== Whole-cell proteome of human TE03 embryonic stem cells (1 to 237 of 3329) ==

TE03 (also called I3) is a human embryonic stem cell line. Such cells are pluripotent: they can self-renew indefinitely and give rise to all three germ layers. Whole-cell extracts were analysed by label-free shotgun mass spectrometry in a study of which RNA-binding proteins support the pluripotent state.

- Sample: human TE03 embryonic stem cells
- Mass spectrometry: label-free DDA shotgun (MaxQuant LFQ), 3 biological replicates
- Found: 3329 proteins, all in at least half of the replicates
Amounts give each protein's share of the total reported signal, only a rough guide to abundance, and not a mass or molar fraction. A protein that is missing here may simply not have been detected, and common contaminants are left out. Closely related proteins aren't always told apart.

rank	gene	accession	protein	amount (%)
1	ACTG1	P63261	Actin, cytoplasmic 2	3.2
2	H4C1	P62805	Histone H4	1.8
3	EEF1A1/EEF1A1P5	P68104	Elongation factor 1-alpha 1	1.5
4	GAPDH	P04406	Glyceraldehyde-3-phosphate dehydrogenase	1.4
5	TUBA1B	P68363	Tubulin alpha-1B chain	1.3
6	TUBB4B	P68371	Tubulin beta-4B chain	1.2
7	HSPA8	P11142	Heat shock cognate 71 kDa protein	1.1
8	HSP90AA1	P07900	Heat shock protein HSP 90-alpha	1
9	H2BC14/H2BC15/H2BC9/…	Q99879	Histone H2B type 1-M	0.99
10	FLNA	P21333	Filamin-A	0.96
11	PKM	P14618	Pyruvate kinase PKM	0.93
12	H2AC20/H2AC18	Q16777	Histone H2A type 2-C	0.92
13	EEF2	P13639	Elongation factor 2	0.92
14	HSP90AB1	P08238	Heat shock protein HSP 90-beta	0.87
15	H3C15	Q71DI3	Histone H3.2	0.84
16	TPI1	P60174	Triosephosphate isomerase	0.79
17	ENO1	P06733	Alpha-enolase	0.79
18	TKT	P29401	Transketolase	0.72
19	PRDX1	Q06830	Peroxiredoxin-1	0.72
20	PGK1	P00558	Phosphoglycerate kinase 1	0.7
21	PPIA	P62937	Peptidyl-prolyl cis-trans isomerase A	0.61
22	HNRNPA1	P09651	Heterogeneous nuclear ribonucleoprotein A1	0.61
23	HSPD1	P10809	60 kDa heat shock protein, mitochondrial	0.6
24	HNRNPA2B1	P22626	Heterogeneous nuclear ribonucleoproteins A2/B1	0.6
25	ALDOA	P04075	Fructose-bisphosphate aldolase A	0.59
26	NPM1	P06748	Nucleophosmin	0.53
27	PARP1	P09874	Poly [ADP-ribose] polymerase 1	0.52
28	GSTP1	P09211	Glutathione S-transferase P	0.51
29	HSP90B1	P14625	Endoplasmin	0.51
30	HSPA5	P11021	Endoplasmic reticulum chaperone BiP	0.5
31	FLNB	O75369	Filamin-B	0.48
32	LDHB	P07195	L-lactate dehydrogenase B chain	0.48
33	LDHA	P00338	L-lactate dehydrogenase A chain	0.46
34	PDIA3	P30101	Protein disulfide-isomerase A3	0.45
35	CLTC	Q00610	Clathrin heavy chain 1	0.44
36	HNRNPU	Q00839	Heterogeneous nuclear ribonucleoprotein U	0.44
37	HNRNPK	P61978	Heterogeneous nuclear ribonucleoprotein K	0.44
38	MYH9	P35579	Myosin-9	0.4
39	NCL	P19338	Nucleolin	0.39
40	ATP5F1B	P06576	ATP synthase F(1) complex subunit beta, mitochondrial	0.39
41	PRKDC	P78527	DNA-dependent protein kinase catalytic subunit	0.38
42	PGAM1	P18669	Phosphoglycerate mutase 1	0.37
43	SERPINB9	P50453	Serpin B9	0.36
44	UBA1	P22314	Ubiquitin-like modifier-activating enzyme 1	0.35
45	RPS27A	P62979	Ubiquitin-ribosomal protein eS31 fusion protein	0.34
46	VCP	P55072	Transitional endoplasmic reticulum ATPase	0.34
47	HNRNPL	P14866	Heterogeneous nuclear ribonucleoprotein L	0.33
48	KRT8	P05787	Keratin, type II cytoskeletal 8	0.33
49	HSPA9	P38646	Stress-70 protein, mitochondrial	0.31
50	KRT18	P05783	Keratin, type I cytoskeletal 18	0.31
51	XRCC5	P13010	X-ray repair cross-complementing protein 5	0.3
52	YWHAZ	P63104	14-3-3 protein zeta/delta	0.3
53	CALR	P27797	Calreticulin	0.3
54	H1-2	P16403	Histone H1.2	0.29
55	HNRNPM	P52272	Heterogeneous nuclear ribonucleoprotein M	0.29
56	GANAB	Q14697	Neutral alpha-glucosidase AB	0.29
57	FASN	P49327	Fatty acid synthase	0.29
58	ATP5F1A	P25705	ATP synthase F(1) complex subunit alpha, mitochondrial	0.29
59	HNRNPC	P07910	Heterogeneous nuclear ribonucleoproteins C1/C2	0.28
60	DYNC1H1	Q14204	Cytoplasmic dynein 1 heavy chain 1	0.28
61	CFL1	P23528	Cofilin-1	0.28
62	SET	Q01105	Protein SET	0.27
63	XRCC6	P12956	X-ray repair cross-complementing protein 6	0.27
64	CCT8	P50990	T-complex protein 1 subunit theta	0.27
65	MDH2	P40926	Malate dehydrogenase, mitochondrial	0.27
66	DPYSL3	Q14195	Dihydropyrimidinase-related protein 3	0.26
67	SERPINH1	P50454	Serpin H1	0.26
68	ACTN1	P12814	Alpha-actinin-1	0.26
69	RPL4	P36578	Large ribosomal subunit protein uL4	0.26
70	SFPQ	P23246	Splicing factor, proline- and glutamine-rich	0.25
71	DHX9	Q08211	ATP-dependent RNA helicase A	0.25
72	PTBP1	P26599	Polypyrimidine tract-binding protein 1	0.25
73	PFN1	P07737	Profilin-1	0.25
74	H1-5	P16401	Histone H1.5	0.25
75	RAN	P62826	GTP-binding nuclear protein Ran	0.24
76	PAICS	P22234	Bifunctional phosphoribosylaminoimidazole carboxylase/phosphoribosylaminoimidazole succinocarboxamide synthetase	0.24
77	SPTAN1	Q13813	Spectrin alpha chain, non-erythrocytic 1	0.24
78	ILF3	Q12906	Interleukin enhancer-binding factor 3	0.24
79	GPI	P06744	Glucose-6-phosphate isomerase	0.24
80	MATR3	P43243	Matrin-3	0.24
81	P4HB	P07237	Protein disulfide-isomerase	0.23
82	HMGB1/HMGB1P1	P09429	High mobility group protein B1	0.23
83	YWHAE	P62258	14-3-3 protein epsilon	0.23
84	RPSA	P08865	Small ribosomal subunit protein uS2	0.22
85	CCT3	P49368	T-complex protein 1 subunit gamma	0.22
86	HSPA4	P34932	Heat shock 70 kDa protein 4	0.22
87	TRIM28	Q13263	Transcription intermediary factor 1-beta	0.21
88	TUBB	P07437	Tubulin beta chain	0.21
89	UGP2	Q16851	UTP--glucose-1-phosphate uridylyltransferase	0.21
90	RACK1	P63244	Small ribosomal subunit protein RACK1	0.21
91	RPS4X	P62701	Small ribosomal subunit protein eS4, X isoform	0.21
92	VCL	P18206	Vinculin	0.21
93	PDIA4	P13667	Protein disulfide-isomerase A4	0.2
94	CCT5	P48643	T-complex protein 1 subunit epsilon	0.2
95	SPTBN1	Q01082	Spectrin beta chain, non-erythrocytic 1	0.2
96	RCC2	Q9P258	Protein RCC2	0.2
97	NME2	P22392	Nucleoside diphosphate kinase B	0.2
98	AASS	Q9UDR5	Alpha-aminoadipic semialdehyde synthase, mitochondrial	0.2
99	MTHFD1	P11586	C-1-tetrahydrofolate synthase, cytoplasmic	0.2
100	HNRNPH1	P31943	Heterogeneous nuclear ribonucleoprotein H	0.2
101	SLC25A6	P12236	ADP/ATP translocase 3	0.19
102	UCHL1	P09936	Ubiquitin carboxyl-terminal hydrolase isozyme L1	0.19
103	RPS3A	P61247	Small ribosomal subunit protein eS1	0.19
104	LRPPRC	P42704	Leucine-rich PPR motif-containing protein, mitochondrial	0.19
105	EIF4A1	P60842	Eukaryotic initiation factor 4A-I	0.19
106	LIN28A	Q9H9Z2	Protein lin-28 homolog A	0.19
107	NASP	P49321	Nuclear autoantigenic sperm protein	0.19
108	AHCY	P23526	Adenosylhomocysteinase	0.19
109	RPL7A	P62424	Large ribosomal subunit protein eL8	0.19
110	EEF1G	P26641	Elongation factor 1-gamma	0.18
111	HNRNPA3	P51991	Heterogeneous nuclear ribonucleoprotein A3	0.18
112	PEBP1	P30086	Phosphatidylethanolamine-binding protein 1	0.18
113	DDX5	P17844	Probable ATP-dependent RNA helicase DDX5	0.18
114	CCT2	P78371	T-complex protein 1 subunit beta	0.18
115	RPS3	P23396	Small ribosomal subunit protein uS3	0.18
116	RPL7	P18124	Large ribosomal subunit protein uL30	0.18
117	NONO	Q15233	Non-POU domain-containing octamer-binding protein	0.17
118	CCT7	Q99832	T-complex protein 1 subunit eta	0.17
119	PRDX6	P30041	Peroxiredoxin-6	0.17
120	PCBP1	Q15365	Poly(rC)-binding protein 1	0.17
121	KPNB1	Q14974	Importin subunit beta-1	0.17
122	ANXA5	P08758	Annexin A5	0.17
123	PHGDH	O43175	D-3-phosphoglycerate dehydrogenase	0.17
124	GDI2	P50395	Rab GDP dissociation inhibitor beta	0.17
125	TUBB2B	Q9BVA1	Tubulin beta-2B chain	0.16
126	HNRNPD	Q14103	Heterogeneous nuclear ribonucleoprotein D0	0.16
127	PABPC1	P11940	Polyadenylate-binding protein 1	0.16
128	DDX39B	Q13838	Spliceosome RNA helicase DDX39B	0.16
129	IQGAP1	P46940	Ras GTPase-activating-like protein IQGAP1	0.16
130	CCT4	P50991	T-complex protein 1 subunit delta	0.16
131	CANX	P27824	Calnexin	0.16
132	RPS9	P46781	Small ribosomal subunit protein uS4	0.16
133	RPS8	P62241	Small ribosomal subunit protein eS8	0.16
134	PDIA6	Q15084	Protein disulfide-isomerase A6	0.15
135	RPL3	P39023	Large ribosomal subunit protein uL3	0.15
136	ATIC	P31939	Bifunctional purine biosynthesis protein ATIC	0.15
137	RPS2	P15880	Small ribosomal subunit protein uS5	0.15
138	DKFZp686J1372	Q5HYB6	Epididymis luminal protein 189	0.15
139	STIP1	P31948	Stress-induced-phosphoprotein 1	0.15
140	RPLP0/RPLP0P6	P05388	Large ribosomal subunit protein uL10	0.15
141	TCP1	P17987	T-complex protein 1 subunit alpha	0.15
142	RBMX	P38159	RNA-binding motif protein, X chromosome	0.14
143	FKBP4	Q02790	Peptidyl-prolyl cis-trans isomerase FKBP4	0.14
144	PPIB	P23284	Peptidyl-prolyl cis-trans isomerase B	0.14
145	RPLP2	P05387	Large ribosomal subunit protein P2	0.14
146	FSCN1	Q16658	Fascin	0.14
147	FABP5	Q01469	Fatty acid-binding protein 5	0.14
148	MSN	P26038	Moesin	0.14
149	ACTC1	P68032	Actin, alpha cardiac muscle 1	0.14
150	EIF5A/EIF5AL1	P63241	Eukaryotic translation initiation factor 5A-1	0.14
151	RPL18	Q07020	Large ribosomal subunit protein eL18	0.14
152	ACTN4	O43707	Alpha-actinin-4	0.13
153	PARK7	Q99497	Parkinson disease protein 7	0.13
154	ILF2	Q12905	Interleukin enhancer-binding factor 2	0.13
155	TLN1	Q9Y490	Talin-1	0.13
156	KHSRP	Q92945	Far upstream element-binding protein 2	0.13
157	MIF	P14174	Macrophage migration inhibitory factor	0.13
158	PRDX2	P32119	Peroxiredoxin-2	0.13
159	TMSB4X	P62328	Thymosin beta-4	0.13
160	RPL5	P46777	Large ribosomal subunit protein uL18	0.13
161	EPRS1	P07814	Bifunctional glutamate/proline--tRNA ligase	0.13
162	TALDO1	P37837	Transaldolase	0.13
163	RPS11	P62280	Small ribosomal subunit protein uS17	0.13
164	RPS16	P62249	Small ribosomal subunit protein uS9	0.13
165	CCT6A	P40227	T-complex protein 1 subunit zeta	0.13
166	IPO5	O00410	Importin-5	0.13
167	PPP2R1A	P30153	Serine/threonine-protein phosphatase 2A 65 kDa regulatory subunit A alpha isoform	0.12
168	CALM2	E7EMB3	Calmodulin	0.12
169	IMPDH2	P12268	Inosine-5'-monophosphate dehydrogenase 2	0.12
170	RPL13	P26373	Large ribosomal subunit protein eL13	0.12
171	CKB	P12277	Creatine kinase B-type	0.12
172	LMNB1	P20700	Lamin-B1	0.12
173	RPS12	P25398	Small ribosomal subunit protein eS12	0.12
174	SYNCRIP	O60506	Heterogeneous nuclear ribonucleoprotein Q	0.12
175	RPL6	Q02878	Large ribosomal subunit protein eL6	0.12
176	TARS1	P26639	Threonine--tRNA ligase 1, cytoplasmic	0.12
177	PSAP	P07602	Prosaposin	0.12
178	HSD17B4	P51659	Peroxisomal multifunctional enzyme type 2	0.12
179	RPL8	P62917	Large ribosomal subunit protein uL2	0.11
180	PRDX4	Q13162	Peroxiredoxin-4	0.11
181	RPL15	P61313	Large ribosomal subunit protein eL15	0.11
182	PSMD2	Q13200	26S proteasome non-ATPase regulatory subunit 2	0.11
183	RPL10A	P62906	Large ribosomal subunit protein uL1	0.11
184	RPS5	P46782	Small ribosomal subunit protein uS7	0.11
185	PLS3	P13797	Plastin-3	0.11
186	PGD	P52209	6-phosphogluconate dehydrogenase, decarboxylating	0.11
187	DPYSL2	Q16555	Dihydropyrimidinase-related protein 2	0.11
188	IGF2BP1	Q9NZI8	Insulin-like growth factor 2 mRNA-binding protein 1	0.11
189	PA2G4	Q9UQ80	Proliferation-associated protein 2G4	0.11
190	RPL27	P61353	Large ribosomal subunit protein eL27	0.11
191	CAP1	Q01518	Adenylyl cyclase-associated protein 1	0.11
192	HSPE1	P61604	10 kDa heat shock protein, mitochondrial	0.1
193	CAND1	Q86VP6	Cullin-associated NEDD8-dissociated protein 1	0.1
194	RPS19	P39019	Small ribosomal subunit protein eS19	0.1
195	HYOU1	Q9Y4L1	Hypoxia up-regulated protein 1	0.1
196	RPS13	P62277	Small ribosomal subunit protein uS15	0.1
197	CSE1L	P55060	Exportin-2	0.1
198	ATP1A1	P05023	Sodium/potassium-transporting ATPase subunit alpha-1	0.1
199	IDH1	O75874	Isocitrate dehydrogenase [NADP] cytoplasmic	0.1
200	FUS	P35637	RNA-binding protein FUS	0.1
201	RPS20	P60866	Small ribosomal subunit protein uS10	0.099
202	PHB2	Q99623	Prohibitin-2	0.098
203	EEF1D	P29692	Elongation factor 1-delta	0.098
204	PHB1	P35232	Prohibitin 1	0.097
205	RPS18	P62269	Small ribosomal subunit protein uS13	0.097
206	CTSD	P07339	Cathepsin D	0.096
207	ERH	P84090	Enhancer of rudimentary homolog	0.095
208	ANXA2/ANXA2P2	P07355	Annexin A2	0.095
209	PRKCSH	P14314	Glucosidase 2 subunit beta	0.095
210	NAP1L1	P55209	Nucleosome assembly protein 1-like 1	0.095
211	RPN1	P04843	Dolichyl-diphosphooligosaccharide--protein glycosyltransferase subunit 1	0.095
212	SND1	Q7KZF4	Staphylococcal nuclease domain-containing protein 1	0.095
213	DARS1	P14868	Aspartate--tRNA ligase, cytoplasmic	0.095
214	ST13/ST13P5/ST13P4	P50502	Hsc70-interacting protein	0.094
215	TUFM	P49411	Elongation factor Tu, mitochondrial	0.094
216	HMGB2	P26583	High mobility group protein B2	0.094
217	HSPA1B/HSPA1A	P0DMV9	Heat shock 70 kDa protein 1B	0.094
218	ACLY	P53396	ATP-citrate synthase	0.093
219	MDH1	P40925	Malate dehydrogenase, cytoplasmic	0.093
220	PLEC	Q15149	Plectin	0.092
221	GOT2	P00505	Aspartate aminotransferase, mitochondrial	0.092
222	SERBP1	Q8NC51	SERPINE1 mRNA-binding protein 1	0.092
223	RPL23A	P62750	Large ribosomal subunit protein uL23	0.092
224	ALDH7A1	P49419	Alpha-aminoadipic semialdehyde dehydrogenase	0.092
225	AARS1	P49588	Alanine--tRNA ligase, cytoplasmic	0.091
226	RPL12	P30050	Large ribosomal subunit protein uL11	0.091
227	PSIP1	O75475	PC4 and SFRS1-interacting protein	0.09
228	EIF4A3	P38919	Eukaryotic initiation factor 4A-III	0.09
229	TXN	P10599	Thioredoxin	0.089
230	VDAC2	P45880	Non-selective voltage-gated ion channel VDAC2	0.088
231	IGF2BP3	O00425	Insulin-like growth factor 2 mRNA-binding protein 3	0.088
232	EZR	P15311	Ezrin	0.088
233	TAGLN2	P37802	Transgelin-2	0.088
234	PSAT1	Q9Y617	Phosphoserine aminotransferase	0.088
235	CLIC1	O00299	Chloride intracellular channel protein 1	0.087
236	PCBP2	Q15366	Poly(rC)-binding protein 2	0.087
237	WDR1	O75083	WD repeat-containing protein 1	0.087

Histones, glycolytic enzymes and RNA-binding proteins are prominent among the most abundant proteins, including hnRNP A1, A2/B1, U, K and L, nucleophosmin and nucleolin. This reflects the large nuclei, active translation and glycolytic metabolism of pluripotent cells. Keratins 8 and 18 are among the most abundant proteins, in line with the epithelial character of primed human embryonic stem cells.